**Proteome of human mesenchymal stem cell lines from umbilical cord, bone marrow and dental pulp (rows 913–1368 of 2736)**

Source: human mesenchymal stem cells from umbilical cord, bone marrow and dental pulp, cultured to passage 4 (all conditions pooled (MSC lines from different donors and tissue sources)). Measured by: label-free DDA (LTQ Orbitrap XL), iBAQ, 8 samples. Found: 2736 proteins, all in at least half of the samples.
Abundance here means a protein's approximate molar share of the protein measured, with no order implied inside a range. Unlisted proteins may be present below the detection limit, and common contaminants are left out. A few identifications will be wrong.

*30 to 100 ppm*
- A0A1W2PNV4 – Actin-related protein 2/3 complex subunit 1A
- AAAS – Aladin
- ABCD3 – ATP-binding cassette sub-family D member 3
- ABCF1 – ATP-binding cassette sub-family F member 1
- ACAA1 – 3-ketoacyl-CoA thiolase, peroxisomal
- ACAD9 – Complex I assembly factor ACAD9, mitochondrial
- ACSF2 – Medium-chain acyl-CoA ligase ACSF2, mitochondrial
- AGK – Acylglycerol kinase, mitochondrial
- AGTRAP – Type-1 angiotensin II receptor-associated protein
- AHCYL1/AHCYL2 – S-adenosylhomocysteine hydrolase-like protein 1
- AIMP1 – Aminoacyl tRNA synthase complex-interacting multifunctional protein 1
- ALCAM – CD166 antigen
- ALDH1L1 – Cytosolic 10-formyltetrahydrofolate dehydrogenase
- ALDH4A1 – Delta-1-pyrroline-5-carboxylate dehydrogenase, mitochondrial
- ALDH6A1 – Methylmalonate-semialdehyde/malonate-semialdehyde dehydrogenase [acylating], mitochondrial
- ALDH9A1 – 4-trimethylaminobutyraldehyde dehydrogenase
- ALG2 – Alpha-1,3/1,6-mannosyltransferase ALG2
- ALYREF – THO complex subunit 4
- ANO10 – Anoctamin-10
- AP1G1 – AP-1 complex subunit gamma-1
- AP1M1 – AP-1 complex subunit mu-1
- AP1S1 – AP-1 complex subunit sigma-1A
- AP3D1 – AP-3 complex subunit delta-1
- APOBEC3C – DNA dC->dU-editing enzyme APOBEC-3C
- APOOL – MICOS complex subunit MIC27
- ARF1/ARF3 – ADP-ribosylation factor 1
- ARHGEF2 – Rho guanine nucleotide exchange factor 2
- ARL1 – ADP-ribosylation factor-like protein 1
- ARL6IP1 – ADP-ribosylation factor-like protein 6-interacting protein 1
- ARL8A – ADP-ribosylation factor-like protein 8A
- ARMCX1 – Armadillo repeat-containing X-linked protein 1
- ARMCX3 – Armadillo repeat-containing X-linked protein 3
- ARPC1B – Actin-related protein 2/3 complex subunit 1B
- ARSA – Arylsulfatase A
- ASNS – Asparagine synthetase [glutamine-hydrolyzing]
- ATAD1 – Outer mitochondrial transmembrane helix translocase
- ATP13A1 – Endoplasmic reticulum transmembrane helix translocase
- ATP2B1 – Plasma membrane calcium-transporting ATPase 1
- ATP5MG – ATP synthase F(0) complex subunit g, mitochondrial
- ATP6AP1 – V-type proton ATPase subunit S1
- ATP6V0A1 – V-type proton ATPase 116 kDa subunit a 1
- ATP6V1C1 – V-type proton ATPase subunit C 1
- ATP6V1D – V-type proton ATPase subunit D
- ATP6V1H – V-type proton ATPase subunit H
- ATRIP – ATR-interacting protein
- BGN – Biglycan
- BRIX1 – Ribosome biogenesis protein BRX1 homolog
- BST1 – ADP-ribosyl cyclase/cyclic ADP-ribose hydrolase 2
- BTF3 – Transcription factor BTF3
- CALHM5 – Calcium homeostasis modulator protein 5
- CAND1 – Cullin-associated NEDD8-dissociated protein 1
- CARS2 – Probable cysteine--tRNA ligase, mitochondrial
- CCDC158 – Coiled-coil domain-containing protein 158
- CCN2 – CCN family member 2
- CD9 – CD9 antigen
- CDK1 – Cyclin-dependent kinase 1
- CDK5RAP3 – CDK5 regulatory subunit-associated protein 3
- CERS2 – Ceramide synthase 2
- CHMP6 – Charged multivesicular body protein 6
- CLINT1 – Clathrin interactor 1
- CMAS – N-acylneuraminate cytidylyltransferase
- CNP – 2',3'-cyclic-nucleotide 3'-phosphodiesterase
- CNPY2 – Canopy FGF signaling regulator 2
- COL14A1 – Collagen alpha-1(XIV) chain
- COL5A1 – Collagen alpha-1(V) chain
- COL5A2 – Collagen alpha-2(V) chain
- COL8A1 – Collagen alpha-1(VIII) chain
- COPS4 – COP9 signalosome complex subunit 4
- COPZ2 – Coatomer subunit zeta-2
- CORO1B – Coronin-1B
- CPNE3 – Copine-3
- CPOX – Oxygen-dependent coproporphyrinogen-III oxidase, mitochondrial
- CPQ – Carboxypeptidase Q
- CPSF6 – Cleavage and polyadenylation specificity factor subunit 6
- CRIP2 – Cysteine-rich protein 2
- CRYZ – Quinone oxidoreductase
- CSDE1 – Cold shock domain-containing protein E1
- CSNK2A2 – Casein kinase II subunit alpha'
- CSNK2B – Casein kinase II subunit beta
- CSTB – Cystatin-B
- CTNND1 – Catenin delta-1
- CTPS1 – CTP synthase 1
- CTSC – Dipeptidyl peptidase 1
- CYFIP1 – Cytoplasmic FMR1-interacting protein 1
- DAP3 – Small ribosomal subunit protein mS29
- DCTN1 – Dynactin subunit 1
- DCTN3 – Dynactin subunit 3
- DCTN4 – Dynactin subunit 4
- DDB1 – DNA damage-binding protein 1
- DDRGK1 – DDRGK domain-containing protein 1
- DDX21 – Nucleolar RNA helicase 2
- DDX6 – Probable ATP-dependent RNA helicase DDX6
- DEGS1 – Sphingolipid delta(4)-desaturase DES1
- DEK – Protein DEK
- DERL2 – Derlin-2
- DHCR24 – Delta(24)-sterol reductase
- DHRS4 – Dehydrogenase/reductase SDR family member 4
- DHRS7 – Dehydrogenase/reductase SDR family member 7
- DHX15 – ATP-dependent RNA helicase DHX15
- DKC1 – H/ACA ribonucleoprotein complex subunit DKC1
- DNAJA1 – DnaJ homolog subfamily A member 1
- DNAJA2 – DnaJ homolog subfamily A member 2
- DNAJB4 – DnaJ homolog subfamily B member 4
- DNAJC10 – DnaJ homolog subfamily C member 10
- DNAJC11 – DnaJ homolog subfamily C member 11
- DNAJC5 – DnaJ homolog subfamily C member 5
- DNM2 – Dynamin-2
- DPP7 – Dipeptidyl peptidase 2
- DPY30 – Protein dpy-30 homolog
- DRG1 – Developmentally-regulated GTP-binding protein 1
- DSP – Desmoplakin
- DYNC1LI1 – Cytoplasmic dynein 1 light intermediate chain 1
- EBF2 – Transcription factor COE2
- EBNA1BP2 – Probable rRNA-processing protein EBP2
- ECI2 – Enoyl-CoA delta isomerase 2
- EEA1 – Early endosome antigen 1
- EEF1E1 – Eukaryotic translation elongation factor 1 epsilon-1
- EFTUD2 – 116 kDa U5 small nuclear ribonucleoprotein component
- EIF1AX – Eukaryotic translation initiation factor 1A, X-chromosomal
- EIF2AK2 – Interferon-induced, double-stranded RNA-activated protein kinase
- EIF3H – Eukaryotic translation initiation factor 3 subunit H
- EIF3J – Eukaryotic translation initiation factor 3 subunit J
- EIF4A2 – Eukaryotic initiation factor 4A-II
- EIF4G1 – Eukaryotic translation initiation factor 4 gamma 1
- EIF4G2 – Eukaryotic translation initiation factor 4 gamma 2
- EIF4H – Eukaryotic translation initiation factor 4H
- EIF5 – Eukaryotic translation initiation factor 5
- ELOVL1 – Very long chain fatty acid elongase 1
- ELOVL5 – Very long chain fatty acid elongase 5
- EMC1 – ER membrane protein complex subunit 1
- EMC3 – ER membrane protein complex subunit 3
- EMC4 – ER membrane protein complex subunit 4
- EMC7 – Endoplasmic reticulum membrane protein complex subunit 7
- ERO1A – ERO1-like protein alpha
- EWSR1 – RNA-binding protein EWS
- FAHD1 – Oxaloacetate tautomerase FAHD1, mitochondrial
- FAM120A – Constitutive coactivator of PPAR-gamma-like protein 1
- FAM162A – Protein FAM162A
- FAM3C – Protein FAM3C
- FAM98A – Protein FAM98A
- FAM98B – Protein FAM98B
- FBLIM1 – Filamin-binding LIM protein 1
- FDXR – NADPH:adrenodoxin oxidoreductase, mitochondrial
- FECH – Ferrochelatase, mitochondrial
- FERMT2 – Fermitin family homolog 2
- FGF2 – Fibroblast growth factor 2
- FHL3 – Four and a half LIM domains protein 3
- FKBP7 – Peptidyl-prolyl cis-trans isomerase FKBP7
- FKBP8 – Peptidyl-prolyl cis-trans isomerase FKBP8
- FLII – Protein flightless-1 homolog
- FNDC3B – Fibronectin type III domain-containing protein 3B
- FSTL1 – Follistatin-related protein 1
- FTL – Ferritin light chain
- FXR1 – RNA-binding protein FXR1
- G3BP1 – Ras GTPase-activating protein-binding protein 1
- GAA – Lysosomal alpha-glucosidase
- GAR1 – H/ACA ribonucleoprotein complex subunit 1
- GATD3 – Glutamine amidotransferase-like class 1 domain-containing protein 3, mitochondrial
- GCN1 – Stalled ribosome sensor GCN1
- GDI2 – Rab GDP dissociation inhibitor beta
- GFM1 – Elongation factor G, mitochondrial
- GFPT1 – Glutamine--fructose-6-phosphate aminotransferase [isomerizing] 1
- GGH – Gamma-glutamyl hydrolase
- GJA1 – Gap junction alpha-1 protein
- GLIPR2 – Golgi-associated plant pathogenesis-related protein 1
- GNAI3 – Guanine nucleotide-binding protein G(i) subunit alpha-3
- GNL3 – Guanine nucleotide-binding protein-like 3
- GOPC – Golgi-associated PDZ and coiled-coil motif-containing protein
- GPI – Glucose-6-phosphate isomerase
- GPX1 – Glutathione peroxidase 1
- GREM1 – Gremlin-1
- GRHPR – Glyoxylate reductase/hydroxypyruvate reductase
- GSR – Glutathione reductase, mitochondrial
- HABP2 – Factor VII-activating protease
- HCCS – Holocytochrome c-type synthase
- HDAC2 – Histone deacetylase 2
- HIBCH – 3-hydroxyisobutyryl-CoA hydrolase, mitochondrial
- HLA-B – HLA class I histocompatibility antigen, B alpha chain
- HMGB1/HMGB1P1 – High mobility group protein B1
- HMOX2 – Heme oxygenase 2
- HNRNPAB – Heterogeneous nuclear ribonucleoprotein A/B
- HNRNPDL – Heterogeneous nuclear ribonucleoprotein D-like
- HNRNPH2 – Heterogeneous nuclear ribonucleoprotein H2
- HRAS – GTPase HRas
- HSD17B11 – Estradiol 17-beta-dehydrogenase 11
- HSDL2 – Hydroxysteroid dehydrogenase-like protein 2
- HSPB6 – Heat shock protein beta-6
- IDH3B – Isocitrate dehydrogenase [NAD] subunit beta, mitochondrial
- IFI16 – Gamma-interferon-inducible protein 16
- IGF2BP2 – Insulin-like growth factor 2 mRNA-binding protein 2
- IGF2R – Cation-independent mannose-6-phosphate receptor
- INA – Alpha-internexin
- IPO5 – Importin-5
- ITGA5 – Integrin alpha-5
- ITGB5 – Integrin beta-5
- KANK2 – KN motif and ankyrin repeat domain-containing protein 2
- KDSR – 3-ketodihydrosphingosine reductase
- KHSRP – Far upstream element-binding protein 2
- KLC1 – Kinesin light chain 1
- KPNA3 – Importin subunit alpha-4
- KPNA6/KPNA5 – Importin subunit alpha-7
- LAMC1 – Laminin subunit gamma-1
- LAMTOR1 – Ragulator complex protein LAMTOR1
- LAMTOR3 – Ragulator complex protein LAMTOR3
- LEMD2 – LEM domain-containing protein 2
- LGALS3 – Galectin-3
- LGALS3BP – Galectin-3-binding protein
- LMF2 – Lipase maturation factor 2
- LMO7 – LIM domain 7
- LMOD1 – Leiomodin-1
- LNPEP – Leucyl-cystinyl aminopeptidase
- LNPK – Endoplasmic reticulum junction formation protein lunapark
- LPP – Lipoma-preferred partner
- LRPAP1 – Alpha-2-macroglobulin receptor-associated protein
- LSM3 – U6 snRNA-associated Sm-like protein LSm3
- LUC7L2 – Putative RNA-binding protein Luc7-like 2
- LUC7L3 – Luc7-like protein 3
- M6PR – Cation-dependent mannose-6-phosphate receptor
- MACROH2A2 – Core histone macro-H2A.2
- MAGOHB – Protein mago nashi homolog 2
- MAP1A – Microtubule-associated protein 1A
- MAPK15 – Mitogen-activated protein kinase 15
- MAPRE1 – Microtubule-associated protein RP/EB family member 1
- MARCHF5 – E3 ubiquitin-protein ligase MARCHF5
- MARS1 – Methionine--tRNA ligase, cytoplasmic
- MCCC2 – Methylcrotonoyl-CoA carboxylase beta chain, mitochondrial
- MCU – Calcium uniporter protein, mitochondrial
- MDH1 – Malate dehydrogenase, cytoplasmic
- MFSD1 – Lysosomal dipeptide transporter MFSD1
- MFSD10 – Major facilitator superfamily domain-containing protein 10
- MGAT1 – Alpha-1,3-mannosyl-glycoprotein 2-beta-N-acetylglucosaminyltransferase
- MMGT1 – ER membrane protein complex subunit 5
- MMUT – Methylmalonyl-CoA mutase, mitochondrial
- MRPL1 – Large ribosomal subunit protein uL1m
- MRPL19 – Large ribosomal subunit protein bL19m
- MRPL23 – Large ribosomal subunit protein uL23m
- MRPL37 – Large ribosomal subunit protein mL37
- MRPL38 – Large ribosomal subunit protein mL38
- MRPL48 – Large ribosomal subunit protein mL48
- MRPS14 – Small ribosomal subunit protein uS14m
- MRPS17 – Small ribosomal subunit protein uS17m
- MRPS21 – Small ribosomal subunit protein bS21m
- MRPS22 – Small ribosomal subunit protein mS22
- MRPS23 – Small ribosomal subunit protein mS23
- MRPS27 – Small ribosomal subunit protein mS27
- MRPS7 – Small ribosomal subunit protein uS7m
- MT-CO1 – Cytochrome c oxidase subunit 1
- MT-ND1 – NADH-ubiquinone oxidoreductase chain 1
- MT-ND2 – NADH-ubiquinone oxidoreductase chain 2
- MTCH1 – Mitochondrial carrier homolog 1
- MTHFD1 – C-1-tetrahydrofolate synthase, cytoplasmic
- MTHFD1L – Monofunctional C1-tetrahydrofolate synthase, mitochondrial
- MTX2 – Metaxin-2
- MYL1/MYL3 – Myosin light chain 1/3, skeletal muscle isoform
- NADK2 – NAD kinase 2, mitochondrial
- NAGA – Alpha-N-acetylgalactosaminidase
- NAGLU – Alpha-N-acetylglucosaminidase
- NARS1 – Asparagine--tRNA ligase, cytoplasmic
- NCEH1 – Neutral cholesterol ester hydrolase 1
- NCSTN – Nicastrin
- NDUFA11 – NADH dehydrogenase [ubiquinone] 1 alpha subcomplex subunit 11
- NDUFA12 – NADH dehydrogenase [ubiquinone] 1 alpha subcomplex subunit 12
- NDUFA6 – NADH dehydrogenase [ubiquinone] 1 alpha subcomplex subunit 6
- NDUFAF2 – NADH dehydrogenase [ubiquinone] 1 alpha subcomplex assembly factor 2
- NDUFB11 – NADH dehydrogenase [ubiquinone] 1 beta subcomplex subunit 11, mitochondrial
- NDUFB4 – NADH dehydrogenase [ubiquinone] 1 beta subcomplex subunit 4
- NDUFB5 – NADH dehydrogenase [ubiquinone] 1 beta subcomplex subunit 5, mitochondrial
- NDUFB6 – NADH dehydrogenase [ubiquinone] 1 beta subcomplex subunit 6
- NDUFB7 – NADH dehydrogenase [ubiquinone] 1 beta subcomplex subunit 7
- NDUFB8 – NADH dehydrogenase [ubiquinone] 1 beta subcomplex subunit 8, mitochondrial
- NDUFC2/NDUFC2-KCTD14 – NADH dehydrogenase [ubiquinone] 1 subunit C2
- NDUFS4 – NADH dehydrogenase [ubiquinone] iron-sulfur protein 4, mitochondrial
- NDUFS6 – NADH dehydrogenase [ubiquinone] iron-sulfur protein 6, mitochondrial
- NEXN – Nexilin
- NHP2 – H/ACA ribonucleoprotein complex subunit 2
- NPTN – Neuroplastin
- NSDHL – Sterol-4-alpha-carboxylate 3-dehydrogenase, decarboxylating
- NT5DC2 – 5'-nucleotidase domain-containing protein 2
- NUCB1 – Nucleobindin-1
- NUP93 – Nuclear pore complex protein Nup93
- OPA1 – Dynamin-like GTPase OPA1, mitochondrial
- ORMDL2 – ORM1-like protein 2
- P3H3 – Prolyl 3-hydroxylase 3
- PABPC4 – Polyadenylate-binding protein 4
- PALM2AKAP2 – PALM2-AKAP2 fusion protein
- PARVA – Alpha-parvin
- PC – Pyruvate carboxylase, mitochondrial
- PCOLCE – Procollagen C-endopeptidase enhancer 1
- PDCD6IP – Programmed cell death 6-interacting protein
- PDGFRB – Platelet-derived growth factor receptor beta
- PDLIM1 – PDZ and LIM domain protein 1
- PEDS1 – Plasmanylethanolamine desaturase 1
- PEX11B – Peroxisomal membrane protein 11B
- PFKL – ATP-dependent 6-phosphofructokinase, liver type
- PFN2 – Profilin-2
- PGAM1 – Phosphoglycerate mutase 1
- PGAM5 – Serine/threonine-protein phosphatase PGAM5, mitochondrial
- PGK1 – Phosphoglycerate kinase 1
- PI4K2A – Phosphatidylinositol 4-kinase type 2-alpha
- PICALM – Phosphatidylinositol-binding clathrin assembly protein
- PIGU – GPI-anchor transamidase component PIGU
- PITRM1 – Presequence protease, mitochondrial
- PLBD2 – Putative phospholipase B-like 2
- PLIN3 – Perilipin-3
- PLS3 – Plastin-3
- PLSCR3 – Phospholipid scramblase 3
- PLXNB2 – Plexin-B2
- PMPCA – Mitochondrial-processing peptidase subunit alpha
- POR – NADPH--cytochrome P450 reductase
- POSTN – Periostin
- POTEE – POTE ankyrin domain family member E
- PPA1 – Inorganic pyrophosphatase
- PPP1CA – Serine/threonine-protein phosphatase PP1-alpha catalytic subunit
- PPP1CC – Serine/threonine-protein phosphatase PP1-gamma catalytic subunit
- PPP2CA/PPP2CB – Serine/threonine-protein phosphatase 2A catalytic subunit alpha isoform
- PPP2R1A – Serine/threonine-protein phosphatase 2A 65 kDa regulatory subunit A alpha isoform
- PPP2R2A – Serine/threonine-protein phosphatase 2A 55 kDa regulatory subunit B alpha isoform
- PREB – Guanine nucleotide-exchange factor SEC12
- PRKAA1 – 5'-AMP-activated protein kinase catalytic subunit alpha-1
- PRKAG1 – 5'-AMP-activated protein kinase subunit gamma-1
- PRKAR2A – cAMP-dependent protein kinase type II-alpha regulatory subunit
- PRKCA – Protein kinase C alpha type
- PRKG1 – cGMP-dependent protein kinase 1
- PRKRA – Interferon-inducible double-stranded RNA-dependent protein kinase activator A
- PRMT5 – Protein arginine N-methyltransferase 5
- PRPF8 – Pre-mRNA-processing-splicing factor 8
- PSMB7 – Proteasome subunit beta type-7
- PSMD1 – 26S proteasome non-ATPase regulatory subunit 1
- PSMD14 – 26S proteasome non-ATPase regulatory subunit 14
- PSMD2 – 26S proteasome non-ATPase regulatory subunit 2
- PSMD4 – 26S proteasome non-ATPase regulatory subunit 4
- PSME3 – Proteasome activator complex subunit 3
- PSPC1 – Paraspeckle component 1
- PTGES – Prostaglandin E synthase
- PTGES3 – Prostaglandin E synthase 3
- PTRH2 – Peptidyl-tRNA hydrolase 2, mitochondrial
- PUF60 – Poly(U)-binding-splicing factor PUF60
- PURA – Transcriptional activator protein Pur-alpha
- PXDN – Peroxidasin homolog
- PYCR2 – Pyrroline-5-carboxylate reductase 2
- QARS1 – Glutamine--tRNA ligase
- QSOX1 – Sulfhydryl oxidase 1
- RAB1B – Ras-related protein Rab-1B
- RAB21 – Ras-related protein Rab-21
- RAB34 – Ras-related protein Rab-34
- RAB5A – Ras-related protein Rab-5A
- RAB5B – Ras-related protein Rab-5B
- RANGAP1 – Ran GTPase-activating protein 1
- RAP2B – Ras-related protein Rap-2b
- RBM14 – RNA-binding protein 14
- RBM39 – RNA-binding protein 39
- RBM8A – RNA-binding protein 8A
- RCN2 – Reticulocalbin-2
- REXO2 – Oligoribonuclease, mitochondrial
- RMDN1 – Regulator of microtubule dynamics protein 1
- RMDN3 – Regulator of microtubule dynamics protein 3
- RNASE4 – Ribonuclease 4
- RPL22L1 – Ribosomal protein eL22-like
- RPLP2 – Large ribosomal subunit protein P2
- RPS29 – Small ribosomal subunit protein uS14
- RRAGA – Ras-related GTP-binding protein A
- SACM1L – Phosphatidylinositol-3-phosphatase SAC1
- SAR1A – Small COPII coat GTPase SAR1A
- SCAMP1 – Secretory carrier-associated membrane protein 1
- SCAMP2 – Secretory carrier-associated membrane protein 2
- SCFD1 – Sec1 family domain-containing protein 1
- SDCBP – Syntenin-1
- SDF2 – Stromal cell-derived factor 2
- SDF4 – 45 kDa calcium-binding protein
- SEC61G – Protein transport protein Sec61 subunit gamma
- SEL1L – Protein sel-1 homolog 1
- SERPINB6 – Serpin B6
- SERPINE1 – Plasminogen activator inhibitor 1
- SF3A1 – Splicing factor 3A subunit 1
- SF3A3 – Splicing factor 3A subunit 3
- SF3B1 – Splicing factor 3B subunit 1
- SF3B4 – Splicing factor 3B subunit 4
- SF3B6 – Splicing factor 3B subunit 6
- SGPL1 – Sphingosine-1-phosphate lyase 1
- SIGMAR1 – Sigma non-opioid intracellular receptor 1
- SKIC8 – Superkiller complex protein 8
- SKP1 – S-phase kinase-associated protein 1
- SLC16A1 – Monocarboxylate transporter 1
- SLC25A13 – Electrogenic aspartate/glutamate antiporter SLC25A13, mitochondrial
- SLC33A1 – Acetyl-coenzyme A transporter 1
- SLC38A2 – Sodium-coupled neutral amino acid symporter 2
- SLC44A2 – Choline transporter-like protein 2
- SMPD1 – Sphingomyelin phosphodiesterase
- SNAP23 – Synaptosomal-associated protein 23
- SNRNP200 – U5 small nuclear ribonucleoprotein 200 kDa helicase
- SNRPA – U1 small nuclear ribonucleoprotein A
- SNRPF – Small nuclear ribonucleoprotein F
- SNRPG/SNRPGP15 – Small nuclear ribonucleoprotein G
- SNTB2 – Beta-2-syntrophin
- SNX9 – Sorting nexin-9
- SPATS2L – SPATS2-like protein
- SPTLC1 – Serine palmitoyltransferase 1
- SRP19 – Signal recognition particle 19 kDa protein
- SRP54 – Signal recognition particle subunit SRP54
- SRP68 – Signal recognition particle subunit SRP68
- SRP72 – Signal recognition particle subunit SRP72
- SRP9 – Signal recognition particle 9 kDa protein
- SRSF5 – Serine/arginine-rich splicing factor 5
- SSRP1 – FACT complex subunit SSRP1
- STING1 – Stimulator of interferon genes protein
- SUN2 – SUN domain-containing protein 2
- SYNGR2 – Synaptogyrin-2
- TALDO1 – Transaldolase
- TCIRG1 – V-type proton ATPase 116 kDa subunit a 3
- TGFB1I1 – Transforming growth factor beta-1-induced transcript 1 protein
- TM9SF1 – Transmembrane 9 superfamily member 1
- TM9SF4 – Transmembrane 9 superfamily member 4
- TMED4 – Transmembrane emp24 domain-containing protein 4
- TMEM11 – Transmembrane protein 11, mitochondrial
- TMEM126A – Transmembrane protein 126A
- TMEM14C – Transmembrane protein 14C
- TMEM165 – Putative divalent cation/proton antiporter TMEM165
- TMEM192 – Transmembrane protein 192
- TMEM205 – Transmembrane protein 205
- TMEM214 – Transmembrane protein 214
- TMEM256 – Transmembrane protein 256
- TMEM50A – Transmembrane protein 50A
- TMT1A – Thiol S-methyltransferase TMT1A
- TMX2 – Thioredoxin-related transmembrane protein 2
- TMX4 – Thioredoxin-related transmembrane protein 4
- TNPO1 – Transportin-1
- TOLLIP – Toll-interacting protein
- TOM1 – Target of Myb1 membrane trafficking protein
- TOP1 – DNA topoisomerase 1
- TOR1A – Torsin-1A
- TOR1AIP1 – Torsin-1A-interacting protein 1
- TPD52L2 – Tumor protein D54
- TPT1 – Translationally-controlled tumor protein
- TRA2A – Transformer-2 protein homolog alpha
- TSFM – Elongation factor Ts, mitochondrial
- TUSC3 – Dolichyl-diphosphooligosaccharide--protein glycosyltransferase subunit TUSC3
- UBA1 – Ubiquitin-like modifier-activating enzyme 1
- UCHL1 – Ubiquitin carboxyl-terminal hydrolase isozyme L1
- UFL1 – E3 UFM1-protein ligase 1
- UGDH – UDP-glucose 6-dehydrogenase
- UGP2 – UTP--glucose-1-phosphate uridylyltransferase
- UQCR10 – Cytochrome b-c1 complex subunit 9
- UQCRQ – Cytochrome b-c1 complex subunit 8
- VAMP7 – Vesicle-associated membrane protein 7
- VAPB – Vesicle-associated membrane protein-associated protein B/C
- VARS1 – Valine--tRNA ligase
- VASP – Vasodilator-stimulated phosphoprotein
- VCL – Vinculin
- VPS29 – Vacuolar protein sorting-associated protein 29
- WDFY1 – WD repeat and FYVE domain-containing protein 1
- WDR1 – WD repeat-containing protein 1
- WDR77 – Methylosome protein WDR77
- WLS – Protein wntless homolog
- XPO1 – Exportin-1
- YIF1A – Protein YIF1A
- ZNF207 – BUB3-interacting and GLEBS motif-containing protein ZNF207